== OBAP2B Oil body-associated protein 2B, Arabidopsis thaliana [Q1PE68] ==

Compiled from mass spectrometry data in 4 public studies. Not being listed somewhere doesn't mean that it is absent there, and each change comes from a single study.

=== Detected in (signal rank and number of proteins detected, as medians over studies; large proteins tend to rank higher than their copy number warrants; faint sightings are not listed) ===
- dry seed  no. 810 of 2800 (1 study)
- seed  no. 1100 of 4400 (2 studies, 630 to 1600)

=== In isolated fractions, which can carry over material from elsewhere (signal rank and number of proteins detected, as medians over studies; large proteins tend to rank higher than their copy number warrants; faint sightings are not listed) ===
- seed, monosomes  no. 1200 of 6300 (1 study)
- seed, polysomes  no. 1600 of 6400 (1 study)

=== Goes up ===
- Cvi-0 vs Col-0, imbibed seeds, monosomal fraction [seeds of Arabidopsis thaliana accession Cvi-0 vs seeds of Arabidopsis thaliana accession Col-0]: 9.2× (n=3)
- Cvi-0 vs Col-0, imbibed seeds, polysomal fraction [seeds of Arabidopsis thaliana accession Cvi-0 vs seeds of Arabidopsis thaliana accession Col-0]: 7.3× (n=3)